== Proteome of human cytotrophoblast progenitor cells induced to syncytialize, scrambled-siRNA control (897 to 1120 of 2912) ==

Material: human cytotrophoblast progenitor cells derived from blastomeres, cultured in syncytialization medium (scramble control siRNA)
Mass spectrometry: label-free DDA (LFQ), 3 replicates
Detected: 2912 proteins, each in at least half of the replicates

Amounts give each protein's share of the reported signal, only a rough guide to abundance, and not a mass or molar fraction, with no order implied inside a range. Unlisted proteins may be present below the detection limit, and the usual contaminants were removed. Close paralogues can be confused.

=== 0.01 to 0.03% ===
Symbol	Accession	Description
ACOT7	O00154	Cytosolic acyl coenzyme A thioester hydrolase
ACSL3	O95573	Fatty acid CoA ligase Acsl3
ACTR1B	P42025	Beta-centractin
AHSA1	O95433	Activator of 90 kDa heat shock protein ATPase homolog 1
AK3	Q9UIJ7	GTP:AMP phosphotransferase AK3, mitochondrial
AKR7A2	O43488	Aflatoxin B1 aldehyde reductase member 2
ALDH18A1	P54886	Delta-1-pyrroline-5-carboxylate synthase
ALDH1L2	Q3SY69	Mitochondrial 10-formyltetrahydrofolate dehydrogenase
ALDH7A1	P49419	Alpha-aminoadipic semialdehyde dehydrogenase
ALYREF	Q86V81	THO complex subunit 4
ANXA7	P20073	Annexin A7
APRT	P07741	Adenine phosphoribosyltransferase
ARFGAP1	Q8N6T3	ADP-ribosylation factor GTPase-activating protein 1
ARL1	P40616	ADP-ribosylation factor-like protein 1
ARL8B	Q9NVJ2	ADP-ribosylation factor-like protein 8B
ARRB1	P49407	Beta-arrestin-1
ATAD3A	Q9NVI7	ATPase family AAA domain-containing protein 3A
ATP5F1D	P30049	ATP synthase F(1) complex subunit delta, mitochondrial
ATP5PO	P48047	ATP synthase peripheral stalk subunit OSCP, mitochondrial
ATP6V1A	P38606	V-type proton ATPase catalytic subunit A
ATP6V1B2	P21281	V-type proton ATPase subunit B, brain isoform
ATXN10	Q9UBB4	Ataxin-10
BAG2	O95816	BAG family molecular chaperone regulator 2
BAX	Q07812	Apoptosis regulator BAX
BTF3	P20290	Transcription factor BTF3
BZW2	Q9Y6E2	eIF5-mimic protein 1
CAD	P27708	Multifunctional protein CAD
CAP2	P40123	Adenylyl cyclase-associated protein 2
CARHSP1	Q9Y2V2	Calcium-regulated heat-stable protein 1
CARS1	P49589	Cysteine--tRNA ligase, cytoplasmic
CASK	O14936	Peripheral plasma membrane protein CASK
CAV2	P51636	Caveolin-2
CBX5	P45973	Chromobox protein homolog 5
CD9	P21926	CD9 antigen
CFL2	Q9Y281	Cofilin-2
CHCHD3	Q9NX63	MICOS complex subunit MIC19
CKB	P12277	Creatine kinase B-type
CNP	P09543	2',3'-cyclic-nucleotide 3'-phosphodiesterase
COG3	Q96JB2	Conserved oligomeric Golgi complex subunit 3
COMT	P21964	Catechol O-methyltransferase
COPS2	P61201	COP9 signalosome complex subunit 2
COPS6	Q7L5N1	COP9 signalosome complex subunit 6
CRYZ	Q08257	Quinone oxidoreductase
CTNNA1	P35221	Catenin alpha-1
CYP2S1	Q96SQ9	Cytochrome P450 2S1
CZIB	Q9NWV4	CXXC motif containing zinc binding protein
DAZAP1	Q96EP5	DAZ-associated protein 1
DCTN2	Q13561	Dynactin subunit 2
DDT/DDTL	P30046	D-dopachrome decarboxylase
DDX19A/DDX19B	Q9NUU7	ATP-dependent RNA helicase DDX19A
DHCR24	Q15392	Delta(24)-sterol reductase
DHRS7	Q9Y394	Dehydrogenase/reductase SDR family member 7
DIAPH1	O60610	Protein diaphanous homolog 1
DLAT	P10515	Dihydrolipoyllysine-residue acetyltransferase component of pyruvate dehydrogenase complex, mitochondrial
DNM2	P50570	Dynamin-2
DRG1	Q9Y295	Developmentally-regulated GTP-binding protein 1
DTD1	Q8TEA8	D-aminoacyl-tRNA deacylase 1
DYNC1LI2	O43237	Cytoplasmic dynein 1 light intermediate chain 2
EBP	Q15125	3-beta-hydroxysteroid-Delta(8),Delta(7)-isomerase
ECE1	P42892	Endothelin-converting enzyme 1
ECI1	P42126	Enoyl-CoA delta isomerase 1, mitochondrial
EDC4	Q6P2E9	Enhancer of mRNA-decapping protein 4
EHD1	Q9H4M9	EH domain-containing protein 1
EIF1/EIF1B	P41567	Eukaryotic translation initiation factor 1
EIF1AX/EIF1AY	P47813	Eukaryotic translation initiation factor 1A, X-chromosomal
EIF3H	O15372	Eukaryotic translation initiation factor 3 subunit H
EIF3K	Q9UBQ5	Eukaryotic translation initiation factor 3 subunit K
EIF3M	Q7L2H7	Eukaryotic translation initiation factor 3 subunit M
EIF4B	P23588	Eukaryotic translation initiation factor 4B
ELAVL1	Q15717	ELAV-like protein 1
EMD	P50402	Emerin
EPHX1	P07099	Epoxide hydrolase 1
ETF1	P62495	Eukaryotic peptide chain release factor subunit 1
EXOC2	Q96KP1	Exocyst complex component 2
EXOC5	O00471	Exocyst complex component 5
FAM3C	Q92520	Protein FAM3C
FAP	Q12884	Prolyl endopeptidase FAP
FARSB	Q9NSD9	Phenylalanine--tRNA ligase beta subunit
FHL1	Q13642	Four and a half LIM domains protein 1
FKBP11	Q9NYL4	Peptidyl-prolyl cis-trans isomerase FKBP11
FLII	Q13045	Protein flightless-1 homolog
FLOT1	O75955	Flotillin-1
FUBP1	Q96AE4	Far upstream element-binding protein 1
FXR1	P51114	RNA-binding protein FXR1
GALNT2	Q10471	Polypeptide N-acetylgalactosaminyltransferase 2
GATD3	P0DPI2	Glutamine amidotransferase-like class 1 domain-containing protein 3, mitochondrial
GET3	O43681	ATPase GET3
GNS	P15586	N-acetylglucosamine-6-sulfatase
GPC6	Q9Y625	Glypican-6
GPS1	Q13098	COP9 signalosome complex subunit 1
GPX1	P07203	Glutathione peroxidase 1
GSDME	O60443	Gasdermin-E
GSPT1	P15170	Eukaryotic peptide chain release factor GTP-binding subunit ERF3A
HACD3	Q9P035	Very-long-chain (3R)-3-hydroxyacyl-CoA dehydratase 3
HEXA	P06865	Beta-hexosaminidase subunit alpha
HNMT	P50135	Histamine N-methyltransferase
HPRT1	P00492	Hypoxanthine-guanine phosphoribosyltransferase
HSD17B2	P37059	17-beta-hydroxysteroid dehydrogenase type 2
IGFBP7	Q16270	Insulin-like growth factor-binding protein 7
IKBKB	O14920	Inhibitor of nuclear factor kappa-B kinase subunit beta
IL6ST	P40189	Interleukin-6 receptor subunit beta
ILK	Q13418	Scaffold protein ILK
IPO7	O95373	Importin-7
ISYNA1	Q9NPH2	Inositol-3-phosphate synthase 1
ITGA1	P56199	Integrin alpha-1
KIF5B	P33176	Kinesin-1 heavy chain
KPNA4	O00629	Importin subunit alpha-3
KTN1	Q86UP2	Kinectin
LAMC1	P11047	Laminin subunit gamma-1
LAP3	P28838	Cytosol aminopeptidase
LETM1	O95202	Mitochondrial proton/calcium exchanger protein
LIMS1	P48059	LIM and senescent cell antigen-like-containing domain protein 1
LMNB1	P20700	Lamin-B1
LPP	Q93052	Lipoma-preferred partner
LRPAP1	P30533	Alpha-2-macroglobulin receptor-associated protein
LRRC40	Q9H9A6	Leucine-rich repeat-containing protein 40
LSS	P48449	Lanosterol synthase
LUM	P51884	Lumican
MAGED2	Q9UNF1	Melanoma-associated antigen D2
MAP1LC3B/MAP1LC3B2	Q9GZQ8	Microtubule-associated protein 1 light chain 3 beta
MAP2K2	P36507	Dual specificity mitogen-activated protein kinase kinase 2
ME1	P48163	NADP-dependent malic enzyme
ME2	P23368	NAD-dependent malic enzyme, mitochondrial
MGARP	Q8TDB4	Protein MGARP
MMS19	Q96T76	MMS19 nucleotide excision repair protein homolog
MTCH2	Q9Y6C9	Mitochondrial carrier homolog 2
MTDH	Q86UE4	Protein LYRIC
MYH10	P35580	Myosin-10
MYL3/MYL1	P08590	Myosin light chain 3
MYLK	Q15746	Myosin light chain kinase, smooth muscle
NAP1L4	Q99733	Nucleosome assembly protein 1-like 4
NDUFA8	P51970	NADH dehydrogenase [ubiquinone] 1 alpha subcomplex subunit 8
NDUFA9	Q16795	NADH dehydrogenase [ubiquinone] 1 alpha subcomplex subunit 9, mitochondrial
NDUFS2	O75306	NADH dehydrogenase [ubiquinone] iron-sulfur protein 2, mitochondrial
NDUFV1	P49821	NADH dehydrogenase [ubiquinone] flavoprotein 1, mitochondrial
NMT1	P30419	Glycylpeptide N-tetradecanoyltransferase 1
NNT	Q13423	NAD(P) transhydrogenase, mitochondrial
NPLOC4	Q8TAT6	Nuclear protein localization protein 4 homolog
NSF	P46459	Vesicle-fusing ATPase
NUP205	Q92621	Nuclear pore complex protein Nup205
OXSR1	O95747	Serine/threonine-protein kinase OSR1
PABPC4	Q13310	Polyadenylate-binding protein 4
PAFAH1B1	P43034	Platelet-activating factor acetylhydrolase IB subunit beta
PARVA	Q9NVD7	Alpha-parvin
PCID2	Q5JVF3	PCI domain-containing protein 2
PCMT1	P22061	Protein-L-isoaspartate(D-aspartate) O-methyltransferase
PCOLCE	Q15113	Procollagen C-endopeptidase enhancer 1
PDCD6	O75340	Programmed cell death protein 6
PDCD6IP	Q8WUM4	Programmed cell death 6-interacting protein
PDHA1	P08559	Pyruvate dehydrogenase E1 component subunit alpha, somatic form, mitochondrial
PPA2	Q9H2U2	Inorganic pyrophosphatase 2, mitochondrial
PPIF	P30405	Peptidyl-prolyl cis-trans isomerase F, mitochondrial
PPM1F	P49593	Protein phosphatase 1F
PRKACB	P22694	cAMP-dependent protein kinase catalytic subunit beta
PRRC1	Q96M27	Protein PRRC1
PSMB2	P49721	Proteasome subunit beta type-2
PSMD11	O00231	26S proteasome non-ATPase regulatory subunit 11
PSMD6	Q15008	26S proteasome non-ATPase regulatory subunit 6
PSMD7	P51665	26S proteasome non-ATPase regulatory subunit 7
PSME2	Q9UL46	Proteasome activator complex subunit 2
PSPH	P78330	Phosphoserine phosphatase
PTGR1	Q14914	Prostaglandin reductase 1
PTMA	P06454	Prothymosin alpha
PYCR1	P32322	Pyrroline-5-carboxylate reductase 1, mitochondrial
RAB1B	Q9H0U4	Ras-related protein Rab-1B
RAB8B	Q92930	Ras-related protein Rab-8B
RCN2	Q14257	Reticulocalbin-2
RDX	P35241	Radixin
RECQL	P46063	ATP-dependent DNA helicase Q1
REEP5	Q00765	Receptor expression-enhancing protein 5
RNPEP	Q9H4A4	Aminopeptidase B
RPL38	P63173	Large ribosomal subunit protein eL38
RPS29	P62273	Small ribosomal subunit protein uS14
RRAS	P10301	Ras-related protein R-Ras
RUVBL2	Q9Y230	RuvB-like 2
SAMHD1	Q9Y3Z3	Deoxynucleoside triphosphate triphosphohydrolase SAMHD1
SAMM50	Q9Y512	Sorting and assembly machinery component 50 homolog
SBDS	Q9Y3A5	Ribosome maturation protein SBDS
SDHB	P21912	Succinate dehydrogenase [ubiquinone] iron-sulfur subunit, mitochondrial
SEC23IP	Q9Y6Y8	SEC23-interacting protein
SGTA	O43765	Small glutamine-rich tetratricopeptide repeat-containing protein alpha
SH3BP1/BARGIN	Q9Y3L3	SH3 domain-binding protein 1
SH3GL1	Q99961	Endophilin-A2
SLC25A11	Q02978	Mitochondrial 2-oxoglutarate/malate carrier protein
SLC35F6	Q8N357	Solute carrier family 35 member F6
SLC38A2	Q96QD8	Sodium-coupled neutral amino acid symporter 2
SNRPB/SNRPN	P14678	Small nuclear ribonucleoprotein-associated proteins B and B'
SNRPD2	P62316	Small nuclear ribonucleoprotein Sm D2
SNRPD3	P62318	Small nuclear ribonucleoprotein Sm D3
SNX1	Q13596	Sorting nexin-1
SNX3	O60493	Sorting nexin-3
SNX6	Q9UNH7	Sorting nexin-6
SRPRB	Q9Y5M8	Signal recognition particle receptor subunit beta
STAT3	P40763	Signal transducer and activator of transcription 3
STT3B	Q8TCJ2	Dolichyl-diphosphooligosaccharide--protein glycosyltransferase subunit STT3B
TAPBP	O15533	Tapasin
TARDBP	Q13148	TAR DNA-binding protein 43
TBCB	Q99426	Tubulin-folding cofactor B
TGFB1I1	O43294	Transforming growth factor beta-1-induced transcript 1 protein
TGOLN2	O43493	Trans-Golgi network integral membrane protein 2
TM9SF2	Q99805	Transmembrane 9 superfamily member 2
TMEM109	Q9BVC6	Voltage-gated monoatomic cation channel TMEM109
TMEM165	Q9HC07	Putative divalent cation/proton antiporter TMEM165
TMEM30A	Q9NV96	Cell cycle control protein 50A
TMPO	P42167	Lamina-associated polypeptide 2, isoforms beta/gamma
TMX1	Q9H3N1	Thioredoxin-related transmembrane protein 1
TMX3	Q96JJ7	Protein disulfide-isomerase TMX3
TNC	P24821	Tenascin
TNS3	Q68CZ2	Tensin-3
TP53I3	Q53FA7	Quinone oxidoreductase PIG3
TPP2	P29144	Tripeptidyl-peptidase 2
TRIM25	Q14258	E3 ubiquitin/ISG15 ligase TRIM25
TSN	Q15631	Translin
TST	Q16762	Thiosulfate sulfurtransferase
U2AF1/U2AF1L4	Q01081	Splicing factor U2AF 35 kDa subunit
UFM1	P61960	Ubiquitin-fold modifier 1
USO1	O60763	General vesicular transport factor p115
VAMP3/VAMP2	Q15836	Vesicle-associated membrane protein 3
VAPB	O95292	Vesicle-associated membrane protein-associated protein B/C
VPS26A	O75436	Vacuolar protein sorting-associated protein 26A
VPS29	Q9UBQ0	Vacuolar protein sorting-associated protein 29
XPOT	O43592	Exportin-T
YBX3	P16989	Y-box-binding protein 3
YKT6	O15498	Synaptobrevin homolog YKT6